PE O-18:1_22:2

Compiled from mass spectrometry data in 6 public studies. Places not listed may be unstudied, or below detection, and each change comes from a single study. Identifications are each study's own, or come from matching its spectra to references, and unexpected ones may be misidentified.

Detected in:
• Abram cells (Canis lupus familiaris)	1 study
• Angus cells (Canis lupus familiaris)	1 study
• Bliley cells (Canis lupus familiaris)	1 study
• C2 cells (Canis lupus familiaris)	1 study
• CML10C2 cells (Canis lupus familiaris)	1 study
• CML6M cells (Canis lupus familiaris)	1 study
• CMT12 cells (Canis lupus familiaris)	1 study
• CMT27 cells (Canis lupus familiaris)	1 study
• CTAC cells (Canis lupus familiaris)	1 study
• Cindy-HSA cells (Canis lupus familiaris)	1 study
• D17 cells (Canis lupus familiaris)	1 study
• DH82 cells (Canis lupus familiaris)	1 study
• Den-HSA cells (Canis lupus familiaris)	1 study
• Gracie cells (Canis lupus familiaris)	1 study
• HMPOS cells (Canis lupus familiaris)	1 study
• Jones cells (Canis lupus familiaris)	1 study
• McKinley cells (Canis lupus familiaris)	1 study
• Moresco cells (Canis lupus familiaris)	1 study
• Nike cells (Canis lupus familiaris)	1 study
• OS24 cells (Canis lupus familiaris)	1 study
• OSA8 cells (Canis lupus familiaris)	1 study
• PARKS cells (Canis lupus familiaris)	1 study
• SB cells (Canis lupus familiaris)	1 study
• STSA-1 cells (Canis lupus familiaris)	1 study
• Tyler1 cells (Canis lupus familiaris)	1 study
• Tyler2 cells (Canis lupus familiaris)	1 study
• Yamane cells (Canis lupus familiaris)	1 study
• skeletal muscle (Danio rerio)	1 study
• K562 cells (Homo sapiens)	1 study
• blood plasma (Homo sapiens)	1 study
• blood (Homo sapiens)	1 study
• RCC4 cells (Homo sapiens)	1 study